## Serine/threonine-protein kinase ULK3 (ULK3), Homo sapiens [Q6PHR2]

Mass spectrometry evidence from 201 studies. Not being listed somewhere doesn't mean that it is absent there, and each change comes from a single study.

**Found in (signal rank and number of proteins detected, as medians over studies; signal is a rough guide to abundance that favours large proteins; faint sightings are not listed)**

  iPSC-derived dopaminergic neurons  rank 630 of 8800 (1 study)
  substantia nigra  rank 930 of 5200 (1 study)
  blastocyst  rank 1400 of 5800 (1 study)
  2-cell embryo  rank 1500 of 6100 (1 study)
  blood  rank 1300 of 3400 (1 study)
  germinal vesicle oocytes  rank 1800 of 6000 (1 study)
  white matter  rank 1900 of 4700 (2 studies, 100 to 3700)
  iPSC-derived midbrain progenitor cells  rank 2400 of 6700 (1 study)
  hippocampal graft (Homo sapiens with Mus musculus)  rank 2700 of 7600 (1 study)
  MEG-01 cells  rank 2700 of 7400 (1 study)
  organotypic epidermis  rank 2900 of 6700 (1 study)
  TEX cells  rank 2900 of 6800 (1 study)
  left ventricle  rank 2700 of 5800 (2 studies, 1700 to 3700)
  VCaP cells  rank 2900 of 6300 (2 studies, 2800 to 3100)
  prefrontal cortex  rank 3500 of 8500 (1 study)
  1321N1 cells  rank 3900 of 11000 (1 study)
  blood platelets  rank 2300 of 3700 (2 studies, 2000 to 2700)
  skin organoid epidermis  rank 3300 of 7100 (1 study)
  SK-MEL-28 cells  rank 4100 of 11000 (1 study)
  medulloblastoma  rank 3600 of 8200 (1 study)
  medulloblastoma tumor  rank 3600 of 8300 (1 study)
  mesenchymal stem cells  rank 3200 of 6300 (1 study)
  skeletal muscle  rank 2800 of 4900 (2 studies, 2400 to 3200)
  microglia  rank 3500 of 7200 (1 study)
  A673 cells  rank 3300 of 6300 (1 study)
  22Rv1 cells  rank 3600 of 7300 (1 study)
  HAP1 cells  rank 3500 of 7200 (6 studies, 2300 to 5100)
  premotor cortex  rank 2500 of 3700 (1 study)
  brain  rank 3000 of 4900 (4 studies, 970 to 3800)
  iPSC-derived microglia  rank 3600 of 6700 (2 studies, 3400 to 3800)
  HEK293T cells  rank 3800 of 7300 (16 studies, middle half 3400 to 4500)
  LM2 cells  rank 3900 of 7400 (1 study)
  heart left ventricle  rank 3700 of 6800 (2 studies, 3500 to 3900)
  T2 cells  rank 3100 of 4700 (1 study)
  NT2-D1 cells  rank 3200 of 4800 (1 study)
  Merkel cell carcinoma xenograft tumor (Homo sapiens with Mus musculus)  rank 4800 of 11000 (1 study)
  MAST109 cells  rank 4400 of 8700 (1 study)
  IMR-90 cells  rank 4100 of 7500 (1 study)
  temporal cortex  rank 3300 of 4800 (2 studies, 3000 to 3600)
  entorhinal cortex  rank 3300 of 4800 (1 study)
  iPSC-derived macrophages  rank 4100 of 7200 (2 studies, 3700 to 4400)
  Jurkat cells  rank 4100 of 7500 (7 studies, 3700 to 5200)
  HUVEC  rank 4400 of 8500 (1 study)
  cerebral cortex  rank 3600 of 5500 (3 studies, 740 to 3700)
  blood outgrowth endothelial cells  rank 4500 of 8300 (1 study)
  aortic endothelial cells  rank 4500 of 8600 (1 study)
  kidney endothelial cells  rank 4500 of 8500 (1 study)
  HEK293 Flp-In cells  rank 4500 of 8400 (1 study)
  TT cells  rank 4400 of 8100 (1 study)
  SK-N-BE(2) cells  rank 4300 of 7600 (1 study)
  lung endothelial cells  rank 4600 of 8500 (1 study)
  COR-L24 cells  rank 4500 of 8500 (1 study)
  HEK293 cells  rank 4500 of 8200 (13 studies, middle half 3900 to 5200)
  HT-29 cells  rank 4700 of 9100 (3 studies, 4000 to 5500)
  HMy2.C1R cells  rank 4400 of 7700 (1 study)
  right atrium  rank 3600 of 5200 (1 study)
  MV4-11 cells  rank 4300 of 7400 (3 studies, 4200 to 4900)
  MCF-7 cells  rank 4500 of 7800 (9 studies, middle half 4200 to 4800)
  cardiac endothelial cells  rank 4600 of 8400 (1 study)
  brain endothelial cells  rank 4700 of 8500 (1 study)
  Flp-In T-REx 293 cells  rank 4600 of 8300 (1 study)
  monocyte-derived macrophages  rank 3900 of 5800 (1 study)
  lymphoma cell lines  rank 4900 of 9100 (1 study)
  skin  rank 3800 of 5400 (1 study)
  endothelial colony forming cells  rank 4700 of 8300 (1 study)
  MCF7 and T47D cells  rank 4400 of 7400 (1 study)
  GSC456 glioblastoma stem cells  rank 4400 of 7000 (1 study)
  Mast97 cells  rank 4900 of 8700 (1 study)
  SH-SY5Y cells  rank 4900 of 8600 (8 studies, middle half 4100 to 5400)
  A2780 cells  rank 4500 of 7300 (1 study)
  QBI-293 cells  rank 4400 of 7000 (1 study)
  double-positive cells  rank 4000 of 5800 (1 study)
  neurons  rank 4000 of 5800 (1 study)
  placenta barrier model  rank 4500 of 7000 (1 study)
  LNCaP AI cells  rank 4400 of 6700 (1 study)
  A375 cells  rank 4400 of 6600 (2 studies, 3600 to 5200)
  SUM159PT cells  rank 4600 of 7200 (1 study)
  LNCaP cells  rank 4400 of 6700 (3 studies, 4100 to 5600)
  T-REx-293 cells  rank 5100 of 8900 (1 study)
  liver endothelial cells  rank 5000 of 8400 (1 study)
  JJN-3 cells  rank 5000 of 8400 (1 study)
  prostate cancer cells  rank 5400 of 9600 (1 study)
  A549 cells  rank 4800 of 7700 (6 studies, 3700 to 5500)
  KCNR cells  rank 5100 of 8700 (1 study)
  mesangial cells  rank 4600 of 6800 (1 study)
  PANC-1 cells  rank 5100 of 8500 (2 studies, 4300 to 5900)
  THP-1 macrophages  rank 4700 of 7100 (1 study)
  neural progenitor cells  rank 4500 of 6500 (2 studies, 4000 to 5000)
  MM.1S cells  rank 5100 of 8300 (1 study)
  MDA-MB-468 cells  rank 5200 of 8800 (2 studies, 4200 to 6300)
  induced neurons  rank 4900 of 7600 (3 studies, 4200 to 5200)
  SK-MEL-147 cells  rank 5000 of 8000 (1 study)
  D283 Med cells  rank 5500 of 9600 (1 study)
  U2OS cells  rank 5000 of 8000 (3 studies, 4500 to 6500)
  A549-hACE2 cells (Homo sapiens with Severe acute respiratory syndrome coronavirus 2)  rank 4600 of 6700 (1 study)
  jejunal enteroids  rank 4600 of 6700 (1 study)
  A549-hACE2 cells  rank 4700 of 6700 (1 study)
  melanoma cells  rank 4900 of 7400 (1 study)
  LS180 cells  rank 6000 of 11000 (1 study)
  THP-1 macrophages (Homo sapiens with Vaccinia virus)  rank 4900 of 7200 (1 study)
  DLD-1 cells  rank 5600 of 9300 (2 studies, 5500 to 5600)
  NALM-6 cells  rank 5200 of 8100 (1 study)
  prostate cancer organoids  rank 4900 of 7100 (1 study)
  OCI-Ly1 cells  rank 5200 of 7900 (1 study)
  kidney tubular epithelial cells  rank 5600 of 9200 (1 study)
  RC-K8 cells  rank 5200 of 7800 (1 study)
  K562 cells  rank 5200 of 7900 (2 studies)
  HCT116 cells  rank 5100 of 7500 (4 studies, 4300 to 5700)
  cancer cell lines  rank 5000 of 7300 (1 study)
  NCI-H929 cells  rank 5400 of 8500 (1 study)
  SK-MEL-2 cells  rank 5300 of 8000 (1 study)
  cultured cancer cells  rank 5700 of 8300 (1 study)
  LPS141 cells  rank 5600 of 8200 (1 study)
  NCI-H2030 cells  rank 5500 of 7900 (1 study)
  ovarian tumor  rank 6000 of 8900 (1 study)
  lentoid bodies  rank 6000 of 8700 (1 study)
  HT-1080 cells  rank 6200 of 8900 (1 study)
  Huh7 cells  rank 6900 of 11000 (1 study)
  iPSC-derived cardiomyocytes  rank 7100 of 11000 (1 study)

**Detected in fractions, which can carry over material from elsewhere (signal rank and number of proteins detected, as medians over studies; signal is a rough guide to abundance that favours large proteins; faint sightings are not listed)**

  HEK293T cells, extracellular vesicles  rank 890 of 4200 (1 study)

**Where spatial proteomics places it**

  cytosol  NCI-H2009 cells, HEK293 cells
  cytosol, including cytoskeleton  MCF7 cells

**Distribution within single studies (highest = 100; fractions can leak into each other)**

  MCF7 cells 100, HCC70 cells 94, HCC1187 cells 71, LCC2 cells 64, down to HCC1569 cells 42
  MCF7 cells 100, MDA-MB-157 cells 62, T47D cells 55, HCC1419 cells 54, down to SUM149PT cells 39
  COG-LL-355h cells 100, A3 cells 75, COG-LL-394h cells 74, PEER cells 70, down to TANOUE cells 30
  fractions of MDA-MB-231 cells: small extracellular vesicles 100, large extracellular vesicles 28, blebbisomes 24, motile vesicles 21

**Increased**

  22Rv1 prostate cancer cells vs benign RWPE-1 cells, both in MEM, in human 22Rv1 prostate cancer cells vs human RWPE-1 benign prostate epithelial cells: 1.6-fold (n=3)
  adrenocortical tumour vs normal adrenal tissue, in adrenal gland tissue from children: 2.1-fold (n=32)
  term vs second trimester gestation, in extracellular vesicles isolated from human amniotic fluid: 2.5-fold (n=6)
  triple-negative breast tumor vs matched adjacent non-tumor tissue, in surgically resected breast tissue from patients with triple-negative breast cancer: 2.4-fold (n=9)
  SARS-CoV-2 infection (24 h) vs mock, in human Calu-3 cells: 1.4-fold (n=3)
  embryoid body differentiation vs undifferentiated stem cells, in embryoid bodies differentiated from human H9 embryonic stem cells vs human H9 embryonic stem cells: 1.3-fold (n=3)
  embryoid body differentiation vs undifferentiated stem cells, in embryoid bodies differentiated from human HS980 embryonic stem cells vs human HS980 embryonic stem cells: 1.4-fold (n=3)
  orthochromatic stage vs polychromatophilic stage, in FACS-sorted erythroid cells from in vitro differentiation of human CD34+ hematopoietic stem and progenitor cells: 2.7-fold (n=4)
  DMAC1 knockout vs wild type, in human HEK293T cells: 1.5-fold (n=3)
  Ngn2-induced neurons (18 days) vs hiPSCs, in human hiPSC-derived Ngn2-induced neurons vs human hiPSCs: 7.4-fold (n=2)
  day 2 vs day 0 of neuronal differentiation, in H9 human embryonic stem cells differentiating into induced neurons by NGN2 induction: 1.4-fold (n=2)
  day 4 vs day 0 of neuronal differentiation, in H9 human embryonic stem cells differentiating into induced neurons by NGN2 induction: 2-fold (n=2)
  day 6 vs day 0 of neuronal differentiation, in H9 human embryonic stem cells differentiating into induced neurons by NGN2 induction: 2.4-fold (n=2)
  day 8 vs day 0 of neuronal differentiation, in H9 human embryonic stem cells differentiating into induced neurons by NGN2 induction: 3-fold (n=2); this study has 2 more such comparisons
  day 7 of neuronal induction vs undifferentiated iPSCs, in human iPSC-derived cells carrying doxycycline-inducible NGN2, cultured feeder-free: 1.6-fold (n=3)
  day 14 of neuronal induction vs undifferentiated iPSCs, in human iPSC-derived cells carrying doxycycline-inducible NGN2, cultured feeder-free: 2.1-fold (n=3)
  iPSC 201B7 vs parental dermal fibroblasts, in human induced pluripotent stem cells 201B7 vs human dermal fibroblasts HDF1388 in culture: 3.6-fold (n=3)
  day 60 vs day 5 of maturation, cTnC D65A mutant, in human iPSC-derived cardiomyocytes: 3.7-fold (n=3)
  day 10 of neuronal differentiation vs undifferentiated iPSCs, in human KOLF2.1J iPSCs differentiated into neurons in culture: 2-fold (n=5)
  day 14 of neuronal differentiation vs undifferentiated iPSCs, in human KOLF2.1J iPSCs differentiated into neurons in culture: 2.2-fold (n=5)
  day 21 of neuronal differentiation vs undifferentiated iPSCs, in human KOLF2.1J iPSCs differentiated into neurons in culture: 2.4-fold (n=5)
  day 28 of neuronal differentiation vs undifferentiated iPSCs, in human KOLF2.1J iPSCs differentiated into neurons in culture: 2.3-fold (n=5)
  imatinib-resistant ImR vs parental K562, both drug-free, in human K562 chronic myeloid leukemia cells and their imatinib-resistant derivative ImR: 3-fold (n=4)
  differentiation day 2 (48 h) vs proliferating myoblasts (day -1), in immortalized human KM155C25 skeletal muscle satellite cells: 1.3-fold (n=3)
  differentiation day 3 (72 h) vs proliferating myoblasts (day -1), in immortalized human KM155C25 skeletal muscle satellite cells: 1.7-fold (n=3)
  differentiation day 4 (96 h) vs proliferating myoblasts (day -1), in immortalized human KM155C25 skeletal muscle satellite cells: 2-fold (n=3)
  LNCaP prostate cancer cells vs benign RWPE-1 cells, both in MEM, in human LNCaP prostate cancer cells vs human RWPE-1 benign prostate epithelial cells: 1.6-fold (n=3)
  day 15 of differentiation vs day 0, wild type, in human LUHMES cells differentiated towards neurons in culture: 3.6-fold (n=3)
  long-term estrogen-deprived (LTED) vs parental, both serum-starved and unstimulated, in human MCF7 breast cancer cells: 1.6-fold (n=3)
  long-term estrogen-deprived (LTED) cells in their own estrogen-free medium vs parental cells in normal medium, in human MCF7 breast cancer cells: 1.8-fold (n=3)
  long-term estrogen deprivation vs parental regular medium, in human MCF7 breast cancer cells: 1.8-fold (n=3)
  IGF1 supplementation vs none, day 3 of differentiation, in primary human myotubes differentiated in culture from skeletal muscle myoblasts in serum-free medium: 2-fold (n=4)
  day 10 vs day 1 of differentiation, without IGF1, in primary human myotubes differentiated in culture from skeletal muscle myoblasts in serum-free medium: 5.3-fold (n=4)
  day 10 vs day 1 of differentiation, with IGF1, in primary human myotubes differentiated in culture from skeletal muscle myoblasts in serum-free medium: 6.6-fold (n=4)
  DOT1L inhibitor plus EZH2 inhibitor vs DMSO, in human OCI-Ly8 diffuse large B cell lymphoma cells: 1.6-fold (n=4)
  day 18 vs day 0 of neuronal induction, 2D culture, in human ReNcell neural stem cells differentiated into neurons: 1.5-fold (n=2)
  day 18 vs day 0 of neuronal induction, 3D culture, in human ReNcell neural stem cells differentiated into neurons: 1.4-fold (n=2)
  CTCF degradation by IAA (48 h) vs untreated, in human SEM B-cell acute lymphoblastic leukemia cells carrying an auxin-inducible degron on CTCF: 1.3-fold (n=3)
  differentiated vs undifferentiated, wild type, in human SH-SY5Y neuroblastoma cells: 2.4-fold (n=3)
  FT671 vs DMSO, undifferentiated, in human SH-SY5Y neuroblastoma cells: 1.9-fold (n=3)
  1 mM glyoxal (48 h) vs untreated, in primary human umbilical vein endothelial cells (HUVEC): 2.3-fold (n=4)

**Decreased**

  BRAF-inhibitor-resistant A375R vs parental A375, both DMSO-treated, in BRAF-inhibitor-resistant human A375R melanoma cells selected with PLX4032 vs human A375 melanoma cells: quantified only in A375 DMSO (n=4)
  TL12-186 (3 µM, 20 h) vs DMSO, in washed human blood platelets incubated in platelet-rich plasma: 1.4-fold (n=3)
  AAV5 triple transfection (72 h) vs mock transfection, in human FreeStyle 293-F (HEK293) suspension cells: 3.4-fold (n=3)
  day 4 of differentiation vs day 0 iPSCs, in human Ff-I01 iPSCs differentiated into hepatocyte-like cells in 2D culture: 3-fold (n=2)
  day 7 of differentiation vs day 0 iPSCs, in human Ff-I01 iPSCs differentiated into hepatocyte-like cells in 2D culture: 3.3-fold (n=3)
  day 9 of differentiation vs day 0 iPSCs, in human Ff-I01 iPSCs differentiated into hepatocyte-like cells in 2D culture: 2.3-fold (n=3)
  day 11 of differentiation vs day 0 iPSCs, in human Ff-I01 iPSCs differentiated into hepatocyte-like cells in 2D culture: 1.7-fold (n=3); this study has 3 more such comparisons
  MPP8 knockout vs non-targeting control, in human SK-N-BE2 neuroblastoma cells expressing Cas9: quantified only in NTC control (n=3)

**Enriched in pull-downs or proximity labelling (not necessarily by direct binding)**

  RPAP3 BioID vs EGFP BioID, with FBS, in streptavidin pull-downs of BioID-labelled proteins from human Flp-In T-REx 293 cells: quantified only in RPAP3 FBS (n=3)
  UXT BioID vs EGFP BioID, with FBS, in streptavidin pull-downs of BioID-labelled proteins from human Flp-In T-REx 293 cells: quantified only in UXT FBS (n=3)
  mature ISG15 bait vs eDHFR bait, both with interferon-α for 24 h, in anti-FLAG Virotrap particle pull-downs from human HEK293T cells: 4.2-fold (n=4)
  non-conjugatable ISG15 bait vs eDHFR bait, both with interferon-α for 24 h, in anti-FLAG Virotrap particle pull-downs from human HEK293T cells: 3.5-fold (n=4)
  ISG15 precursor bait vs eDHFR bait, both with interferon-α for 24 h, in anti-FLAG Virotrap particle pull-downs from human HEK293T cells: 4-fold (n=4)
  XO44 probe pull-down vs no-probe control, in XO44 probe pull-downs from human HEK293T cells: quantified only in Probe only (n=2)
  XO44 probe vs no probe, in XO44 kinase-probe pull-downs from human HEK293T cells: quantified only in probe only (n=2)
  probe XO44 (2 µM, 1 h) vs DMSO, in probe-labelled proteins enriched by NeutrAvidin pull-down from human Jurkat cells: 13-fold (n=3)
  XO44 probe vs no-probe vehicle, in XO44 probe pull-downs from human MV4-11 cells: quantified only in Probe only (n=2)
  1 µM XO44 probe vs no probe (DMSO only), in XO44 probe pull-downs from human MV4-11 cells: quantified only in Probe only (n=2)

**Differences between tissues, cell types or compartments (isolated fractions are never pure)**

  late vs early endosomes, infected without amphotericin B, in Homo sapiens A549 cells: 1.6-fold higher (n=3)
  nucleus vs cytosol, resting cells, in Homo sapiens CD4+ T cells: 2.6-fold lower (n=3)
  membrane/organelle fraction vs cytosol, resting cells, in Homo sapiens CD4+ T cells: 2.5-fold lower (n=3)
  MoVes vs small EVs, in extracellular vesicles from human MDA-MB-231 breast cancer cells: 4.5-fold lower (n=3)

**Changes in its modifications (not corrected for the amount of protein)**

  S217 phosphorylation (Q6PHR2): 30 min anti-IgM stimulation vs unstimulated, both with DMSO solvent, in human BL-2 Burkitt lymphoma cells: 2.4-fold higher (n=2)
  S219 phosphorylation (Q6PHR2): SCF (8 min) vs untreated, in human skin-derived mast cells cultured from skin: quantified only in SCF 8 min (n=3)